Homo sapiens Band 4.1-like protein 5 (EPB41L5) [Q9HCM4] (entries 1 to 222 of 445)

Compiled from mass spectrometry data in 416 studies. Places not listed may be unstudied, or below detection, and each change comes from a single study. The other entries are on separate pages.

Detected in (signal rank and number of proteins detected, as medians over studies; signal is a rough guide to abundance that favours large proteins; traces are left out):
* cardiac organoids | #740 of 6600 (1 study)
* NCI-H660 cells | #1100 of 9500 (1 study)
* soleus muscle | #980 of 5800 (1 study)
* iPSC-derived cardiac cells | #1200 of 6800 (1 study)
* ovary | #770 of 2300 (1 study)
* OVCAR-8 cells | #1300 of 6300 (2 studies, 380 to 2200)
* iPSC-derived neuronal cells | #1500 of 7600 (1 study)
* MCF7-TR cells | #650 of 1300 (1 study)
* induced hepatocytes | #1400 of 5900 (1 study)
* renal proximal tubular epithelial cells | #1600 of 7500 (1 study)
* renal proximal tubular epithelial cells (Homo sapiens with BK polyomavirus) | #1700 of 7500 (1 study)
* neural progenitor cells | #1700 of 7500 (2 studies, 1400 to 2000)
* glomerulus | #840 of 1800 (4 studies, 530 to 1300)
* D283 Med cells | #2100 of 9600 (1 study)
* endothelial colony forming cells | #2000 of 8300 (1 study)
* iPSC-derived neural cells | #2100 of 8300 (1 study)
* A1847 cells | #1600 of 4400 (1 study)
* glomeruli | #1500 of 3800 (2 studies, 940 to 2000)
* stem cell-derived cerebral organoids | #1800 of 5600 (1 study)
* PEO1 cells | #2000 of 6300 (1 study)
* MCF-7 cells | #2000 of 6200 (22 studies, middle half 1700 to 2300)
* MRC-5 cells (Homo sapiens with Simian adenovirus Y25 with Severe acute respiratory syndrome coronavirus 2) | #2000 of 5900 (1 study)
* kidney tubulointerstitium | #2200 of 6800 (1 study)
* MRC-5 cells | #2100 of 5900 (1 study)
* bronchial epithelial cells (Homo sapiens with Severe acute respiratory syndrome coronavirus 2) | #2000 of 5400 (1 study)
* embryoid bodies | #2300 of 7200 (1 study)
* TT cells | #2500 of 8100 (1 study)
* trophectoderm-like cells | #2600 of 8600 (1 study)
* embryonic stem cells | #2400 of 7200 (5 studies, 1000 to 2800)
* Huh7 cells (Homo sapiens with SARS coronavirus) | #2300 of 6500 (1 study)
* bronchial epithelial cells (Homo sapiens with Severe acute respiratory syndrome-related coronavirus) | #2200 of 5400 (1 study)
* kidney organoids | #1800 of 3800 (2 studies, 1800 to 1900)
* MAST109 cells | #2800 of 8700 (1 study)
* iPSC-derived midbrain progenitor cells | #2500 of 6700 (1 study)
* kidney cortex | #2100 of 4600 (2 studies, 2100 to 2200)
* cerebral organoids | #2700 of 7200 (4 studies, 2100 to 3100)
* testis | #2400 of 5700 (1 study)
* HFFF-TERT fibroblasts (Homo sapiens with human cytomegalovirus) | #2700 of 7300 (1 study)
* luminal progenitor cells | #2500 of 5800 (1 study)
* bronchial epithelial cells | #2400 of 5500 (1 study)
* cerebellum | #1900 of 3400 (2 studies, 1800 to 2000)
* cortical organoids | #2500 of 5400 (2 studies, 1900 to 3100)
* Huh7 cells | #2900 of 7500 (8 studies, middle half 2800 to 3200)
* kidney | #2400 of 5200 (2 studies, 2300 to 2600)
* induced neurons | #3000 of 7600 (3 studies, 2700 to 4500)
* glioblastoma stem cells | #1800 of 2900 (2 studies, 1600 to 2100)
* LNCaP cells | #2800 of 6400 (4 studies, 1200 to 3900)
* brainstem | #2200 of 4000 (1 study)
* LGG275 astrocytoma cells | #2500 of 5300 (1 study)
* LS1034 cells | #3100 of 7900 (1 study)
* intestinal organoid monolayers (Homo sapiens with microbial community) | #2800 of 6300 (1 study)
* iPSC-derived neurons | #2900 of 6800 (6 studies, 2400 to 4500)
* iPSC-derived dopaminergic neurons | #3300 of 8800 (1 study)
* SW1463 cells | #3300 of 8600 (1 study)
* dermal microvascular endothelial cells | #2900 of 6500 (1 study)
* heart left ventricle | #2600 of 5500 (1 study)
* SU.86.86 cells | #3200 of 7900 (1 study)
* low-grade serous ovarian cancer cells | #2100 of 3400 (1 study)
* HAP1 cells | #3000 of 7100 (10 studies, middle half 2200 to 4000)
* urothelial cells | #3100 of 7500 (1 study)
* iPSC-derived astrocytes (Homo sapiens with JC polyomavirus) | #3200 of 7600 (1 study)
* urothelial cells (Homo sapiens with BK polyomavirus) | #3200 of 7500 (1 study)
* iPSC-derived cardiomyocytes | #2900 of 6400 (4 studies, 2100 to 4400)
* lung | #2800 of 5800 (5 studies, 620 to 3500)
* SH-SY5Y cells | #3300 of 8100 (8 studies, middle half 2600 to 4300)
* MDA-MB-415 cells | #2300 of 4000 (1 study)
* blastocyst | #2800 of 5800 (1 study)
* naive pluripotent stem cells | #2400 of 4300 (1 study)
* Huh7 cells (Homo sapiens with MERS coronavirus) | #3100 of 6900 (1 study)
* PC-3 cells | #3500 of 9000 (1 study)
* Huh7 cells (Homo sapiens with Severe acute respiratory syndrome coronavirus 2) | #2900 of 5900 (2 studies, 2700 to 3000)
* metastatic pancreatic ductal adenocarcinoma tumor | #3100 of 7000 (1 study)
* KBM-7 cells | #3300 of 7500 (1 study)
* KYSE-270 cells | #3500 of 8300 (1 study)
* Caco-2 cells | #2600 of 4500 (5 studies, 1200 to 2800)
* liver | #2800 of 5200 (8 studies, middle half 2600 to 3000)
* Mast97 cells | #3600 of 8700 (1 study)
* BE(2)-C cells | #3300 of 7400 (1 study)
* GP2d cells | #3000 of 6200 (1 study)
* MIA PaCa-2 cells | #3000 of 6100 (5 studies, 310 to 5000)
* HepG2 cells | #3400 of 7800 (12 studies, middle half 2800 to 3700)
* BT-20 cells | #3500 of 8100 (1 study)
* temporal lobe | #2400 of 3800 (1 study)
* iPS cells | #3300 of 7100 (2 studies, 2100 to 4500)
* proximal tubular epithelial cells | #3100 of 6400 (1 study)
* HL-60 cells | #2400 of 3800 (1 study)
* Caco-2 cells (Homo sapiens with Severe acute respiratory syndrome coronavirus 2) | #2800 of 5100 (4 studies, 2400 to 3400)
* cancer-associated fibroblasts | #3100 of 6400 (1 study)
* N/TERT-1 keratinocytes | #3300 of 6900 (1 study)
* hepatocytes | #2700 of 4800 (4 studies, 2700 to 2800)
* OE33 cells | #2700 of 4600 (2 studies, 2000 to 3400)
* induced pluripotent stem cells | #3500 of 7700 (14 studies, middle half 2800 to 4600)
* DLD-1 cells | #3800 of 8900 (3 studies, 2500 to 4400)
* Calu-3 cells (Homo sapiens with Severe acute respiratory syndrome coronavirus 2) | #3500 of 7400 (3 studies, 1700 to 3500)
* HCCLM3 cells | #3100 of 5800 (1 study)
* intestinal epithelial cell monolayers | #3000 of 5500 (1 study)
* exocrine pancreas | #3100 of 5800 (2 studies, 2600 to 3700)
* BT-474 cells | #3500 of 7300 (2 studies, 2700 to 4300)
* iPSC-derived astrocytes | #3200 of 6100 (2 studies, 1600 to 4800)
* colorectal cancer organoids | #3300 of 6300 (2 studies, 3200 to 3400)
* patient-derived tumoroids | #3400 of 6600 (1 study)
* liver spheroids | #3200 of 5900 (1 study)
* hepatocyte spheroids | #2500 of 3700 (1 study)
* HEK293T cells (Homo sapiens with Severe acute respiratory syndrome coronavirus 2) | #3000 of 5200 (1 study)
* lentoid bodies | #3900 of 8700 (1 study)
* NCI-H1568 cells | #3600 of 7200 (1 study)
* NT2-D1 cells | #2900 of 4800 (1 study)
* KURAMOCHI cells | #3000 of 5100 (1 study)
* A549 cells | #3800 of 8000 (8 studies, middle half 3100 to 4500)
* tumor | #3400 of 6200 (1 study)
* Ewing sarcoma xenograft tumors (Homo sapiens with Mus musculus) | #3200 of 5600 (1 study)
* pancreatic islets | #3300 of 5800 (2 studies, 3200 to 3400)
* LS180 cells | #4500 of 11000 (1 study)
* 293T cells | #3800 of 7600 (1 study)
* OV81.2 cells | #3700 of 7200 (1 study)
* medulloblastoma tumor | #4000 of 8300 (1 study)
* LNCaP AI cells | #3600 of 6700 (1 study)
* MDA-MB-468 cells | #4100 of 8800 (2 studies, 3700 to 4500)
* 293T cells (Homo sapiens with Severe acute respiratory syndrome coronavirus 2) | #3800 of 7600 (1 study)
* white matter | #3700 of 6900 (1 study)
* diffuse intrinsic pontine glioma cells | #2800 of 4100 (1 study)
* OV231 cells | #3800 of 7200 (1 study)
* brain organoids (Homo sapiens with Oropouche virus) | #3200 of 5200 (1 study)
* A-498 cells | #3800 of 7400 (1 study)
* NB1 cells | #4100 of 8300 (2 studies, 3300 to 4800)
* HEK293T cells | #3900 of 7400 (14 studies, middle half 3300 to 4600)
* kidney tubules | #3200 of 5000 (1 study)
* U2OS cells | #3800 of 7000 (8 studies, middle half 3100 to 4300)
* prefrontal cortex | #4200 of 8500 (1 study)
* mesenchymal stem cells | #3700 of 6800 (1 study)
* OVCAR-3 cells | #4200 of 8700 (2 studies, 2600 to 5800)
* MCF10A cells | #3900 of 7400 (3 studies, 3600 to 4800)
* astrocytes | #3400 of 5600 (1 study)
* EGI-1 cells | #3500 of 5800 (1 study)
* SKOV3-IP1 cells | #3600 of 6300 (1 study)
* trophoblast stem cells | #3000 of 4400 (1 study)
* HMC3 cells | #4100 of 8100 (2 studies, 3000 to 5200)
* LS174T cells | #3600 of 6000 (1 study)
* SK-MEL-28 cells | #4800 of 11000 (1 study)
* SW480 cells | #4100 of 7900 (5 studies, 3000 to 4400)
* TIG-3 cells | #3800 of 6700 (1 study)
* HMy2.C1R cells | #4100 of 7700 (1 study)
* BT-549 cells | #3200 of 4800 (1 study)
* IGROV1 cells | #3400 of 5200 (1 study)
* COR-L24 cells | #4300 of 8500 (1 study)
* T-REx-293 cells | #4500 of 8900 (1 study)
* H9 embryonic stem cells | #3200 of 4600 (1 study)
* ARPE-19 cells | #4300 of 8300 (1 study)
* enteroids | #3800 of 6300 (1 study)
* iPSC-derived retinal pigment epithelium | #4100 of 7600 (1 study)
* cultured breast cell line | #4000 of 6900 (1 study)
* medulloblastoma | #4200 of 7700 (2 studies, 3900 to 4400)
* Hep3B2.1-7 cells | #3900 of 6600 (1 study)
* K562 cells | #4200 of 7700 (5 studies, 1800 to 5000)
* prostate cancer cells | #4700 of 9600 (1 study)
* astrocytes (Homo sapiens with Severe acute respiratory syndrome coronavirus 2) | #3600 of 5600 (1 study)
* brain | #3600 of 5700 (2 studies, 3400 to 3900)
* cholangiocytes | #4200 of 7500 (1 study)
* organotypic epidermis | #4000 of 6700 (1 study)
* LX-2 cells | #4100 of 7300 (2 studies, 3600 to 4700)
* SNU-C5 cells (Homo sapiens with Escherichia coli) | #4600 of 9100 (1 study)
* pancreatic cancer cells | #4100 of 7000 (2 studies, 3700 to 4500)
* DAOY cells | #4100 of 7000 (1 study)
* telencephalic organoids | #3800 of 5900 (1 study)
* valve interstitial cells | #4300 of 7600 (1 study)
* foreskin fibroblasts | #4200 of 7200 (1 study)
* SNU-C5 cells | #4400 of 8000 (1 study)
* pluripotent stem cells | #3700 of 5600 (1 study)
* Calu-3 cells | #4300 of 7400 (2 studies, 3400 to 5200)
* fibroblasts (Homo sapiens with human cytomegalovirus) | #4000 of 6600 (1 study)
* gastric cancer cell lines | #4300 of 7500 (1 study)
* mammary xenograft tumor (Homo sapiens with Mus musculus) | #4500 of 8100 (1 study)
* astrocytes (Homo sapiens with Human immunodeficiency virus 1 with Severe acute respiratory syndrome coronavirus 2) | #3700 of 5600 (1 study)
* HFFF-TERT fibroblasts (Homo sapiens with Human betaherpesvirus 5) | #4200 of 7000 (2 studies, 3600 to 4800)
* cancer cell lines | #4200 of 6900 (2 studies, 4000 to 4400)
* cervical squamous cell carcinoma cells | #4000 of 6300 (1 study)
* VCaP cells | #4300 of 7100 (1 study)
* GSC456 glioblastoma stem cells | #4200 of 7000 (1 study)
* IMR-90 cells | #4400 of 7500 (1 study)
* HEK293 Flp-In cells | #4700 of 8400 (1 study)
* iPSC-derived endothelial cells | #4200 of 6700 (1 study)
* MCF7 and T47D cells | #4400 of 7400 (1 study)
* kidney tubular epithelial cells | #4900 of 9200 (1 study)
* skin organoid epidermis | #4400 of 7100 (1 study)
* NALM-6 cells | #4700 of 8100 (1 study)
* colon goblet cells | #4300 of 6800 (1 study)
* T-ALL cells | #4500 of 7500 (1 study)
* HT-29 cells | #4500 of 7500 (5 studies, 2100 to 5400)
* placenta barrier model | #4400 of 7000 (1 study)
* SW620 cells | #4700 of 7900 (1 study)
* HEK293 cells | #4600 of 7600 (14 studies, middle half 4200 to 5100)
* liver endothelial cells | #4900 of 8400 (1 study)
* A549-ACE2 cells | #4300 of 6300 (1 study)
* RCC4 cells | #4300 of 6300 (1 study)
* MelJuSo cells | #4400 of 6700 (1 study)
* RC-K8 cells | #4800 of 7800 (1 study)
* 2-cell embryo | #4200 of 6100 (1 study)
* HCT116 cells | #4600 of 7100 (8 studies, middle half 4300 to 5000)
* articular chondrocytes | #4600 of 7200 (1 study)
* H460 cells | #4400 of 6500 (1 study)
* H441 cells | #4800 of 7700 (2 studies, 4200 to 5400)
* 1321N1 cells | #5700 of 11000 (1 study)
* Ishikawa cells | #4500 of 6800 (1 study)
* PANC-1 cells | #4500 of 6600 (3 studies, 3200 to 4500)
* HaCaT cells (Homo sapiens with Human alphaherpesvirus 1) | #4500 of 6600 (1 study)
* pancreatic tumor | #5100 of 8200 (2 studies, 4600 to 5500)
* HUVEC | #5300 of 8900 (2 studies, 5000 to 5500)
* bone marrow mesenchymal stem cells | #4700 of 7100 (1 study)
* HaCaT cells | #5100 of 8400 (3 studies, 4300 to 5200)
* lung endothelial cells | #5200 of 8500 (1 study)
* glioblastoma cells | #5200 of 8700 (2 studies, 4500 to 6000)
* Jurkat cells | #5000 of 7700 (5 studies, 3600 to 5700)
* colorectal tumor | #5600 of 10000 (1 study)
* colon organoids | #5000 of 7500 (1 study)
* cultured cancer cells | #5200 of 8300 (1 study)
* MEL202 R625G-DEG cells | #5100 of 7900 (1 study)
* cardiac endothelial cells | #5300 of 8400 (1 study)
* ovarian tumor | #5200 of 8100 (2 studies, 4600 to 5900)
* prostate cancer organoids | #4900 of 7100 (1 study)
* KCNR cells | #5400 of 8700 (1 study)
* RKO cells | #5000 of 7300 (1 study)
* SEM cells | #5300 of 8100 (1 study)